== Cell-free culture medium incubated for 30 hours as a control for mouse CD8+ T cell cultures ==

This medium was incubated for 30 hours without cells, in parallel with cultures of activated mouse OT-I CD8+ T cells. It shows what the medium contains when only time, warmth and air act on it. Small molecules were extracted with acetonitrile, passed through a 3 kDa filter and measured with a targeted panel.

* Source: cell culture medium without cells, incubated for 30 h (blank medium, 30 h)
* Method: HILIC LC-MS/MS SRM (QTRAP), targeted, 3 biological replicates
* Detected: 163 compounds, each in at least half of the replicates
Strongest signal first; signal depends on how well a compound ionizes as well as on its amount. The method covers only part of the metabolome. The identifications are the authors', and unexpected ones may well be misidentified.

1. Lactic acid
2. Arginine
3. Leucine or Isoleucine
4. Nicotinamide
5. Glutamine
6. Glutamic acid
7. Urea
8. Histidine
9. Aspartic acid
10. Cystine
11. Asparagine
12. Serine
13. Pyridoxine
14. Hydroxyproline
15. Phenylalanine
16. Creatinine
17. Threonine
18. Biotin
19. Methylhistidine
20. Citric acid or Isocitric acid
21. Guanidinosuccinic acid
22. N6-Acetyllysine
23. Pyroglutamic acid
24. Pantothenic acid
25. Methionine
26. Proline
27. Methylmalonic acid
28. Lysine
29. Fumaric acid
30. Maleic acid
31. 2-Oxoisovaleric acid
32. Citric acid
33. Succinic acid
34. Ornithine
35. N-Acetylglutamic acid
36. Thiamine
37. Carnitine
38. Glycerophosphocholine
39. Malic acid
40. N-Acetylornithine
41. Orotic acid
42. Citrulline
43. Alanine
44. Creatine
45. Tryptophan
46. N-Acetylglutamine
47. Sarcosine
48. Xanthine
49. Methylnicotinamide
50. Allantoin
51. GMP
52. Valine
53. Dimethylarginine
54. Glucosamine
55. Dihydroorotic acid
56. Hypoxanthine
57. 2-Hydroxyglutaric acid
58. dTMP
59. 4-Hydroxybenzoic acid
60. Methionine sulfoxide
61. dGDP
62. ADP
63. 1-Pyrroline-5-carboxylic acid
64. Tyrosine
65. Ribose phosphate
66. 3-Methylphenylacetic acid
67. Cysteine
68. Citramalic acid
69. Thymine
70. Aconitic acid
71. Hydroxyphenylacetic acid
72. Imidazoleacetic acid
73. Glucose
74. Shikimic acid
75. Uric acid
76. UDP-glucose
77. Riboflavin
78. Cytidine
79. Imidazole
80. 1,3-Bisphosphoglyceric acid
81. Quinolinic acid
82. UDP-N-acetylglucosamine
83. 2-Isopropylmalic acid
84. Acetylphosphate
85. Purine
86. Glyceric acid
87. Ethanolamine
88. Folic acid
89. myo-Inositol
90. S-Ribosylhomocysteine
91. Aminoadipic acid
92. Isocitric acid
93. Pyrophosphate
94. Uracil
95. Adenine
96. Citraconic acid
97. Uridine
98. Shikimate 3-phosphate
99. ATP
100. S-Methylcysteine
101. O-Acetylserine
102. Cystathionine
103. Argininosuccinic acid
104. Glucose 1-phosphate
105. Oxaloacetic acid
106. Indole
107. Xanthurenic acid
108. Pyruvic acid
109. Indole-3-carboxylic acid
110. Ascorbic acid
111. 4-Aminobenzoic acid
112. Phosphoenolpyruvic acid
113. Anthranilic acid
114. Taurine
115. Octulose phosphate
116. Nicotinic acid
117. 2-Oxobutanoic acid
118. Glutathione
119. Octulose 1,8-bisphosphate
120. Acetoacetic acid
121. Kynurenine
122. 7-Methylguanosine
123. Homocysteine
124. Glycine
125. N-Carbamoylaspartic acid
126. 6-Phosphogluconic acid
127. Homoserine
128. Fructose 1,6-bisphosphate
129. Inosine
130. 5'-Methylthioadenosine
131. FMN
132. N-Acetylalanine
133. Fructose 6-phosphate
134. CMP
135. Trehalose 6-phosphate
136. Cholesterol sulfate
137. Carbamoyl phosphate
138. Spermidine
139. GABA
140. Guanosine
141. Phenyllactic acid
142. Deoxyguanosine
143. 1-Methyladenosine
144. Atrolactic acid
145. Cytosine
146. 3-Methylthiopropionic acid
147. Hydroxyisocaproic acid
148. dUMP
149. GTP
150. Farnesyl pyrophosphate
151. NMN
152. Adenosine
153. Prephenic acid
154. 5-Methyltetrahydrofolic acid
155. Deoxyuridine
156. Coenzyme A
157. Deoxyinosine
158. Glucosamine 1-phosphate
159. Histidinol
160. S-Adenosylmethioninamine
161. Deoxyadenosine
162. Acadesine
163. 2-Oxohexanoic acid

Among the most strongly detected compounds are medium amino acids, including arginine, leucine/isoleucine and glutamine, along with vitamins such as nicotinamide, pyridoxine and biotin. Lactate, urea and creatinine are typical of serum supplement and not of the base medium. Glucose ranks low because it ionizes poorly, not because it is scarce.